**Bos taurus FAM169A – Uncharacterized protein**

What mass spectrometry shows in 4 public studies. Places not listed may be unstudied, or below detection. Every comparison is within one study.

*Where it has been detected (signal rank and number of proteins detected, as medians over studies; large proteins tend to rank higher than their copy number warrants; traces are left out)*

arcuate nucleus [rank 1000 of 4300 (1 study)]
vitreous humor [rank 600 of 1200 (1 study)]
anterior pituitary [rank 1300 of 3800 (1 study)]
testis [rank 1500 of 4400 (1 study)]

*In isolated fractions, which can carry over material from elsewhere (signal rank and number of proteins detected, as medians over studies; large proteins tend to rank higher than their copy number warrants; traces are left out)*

vitreous humor, extracellular vesicles [rank 190 of 970 (1 study)]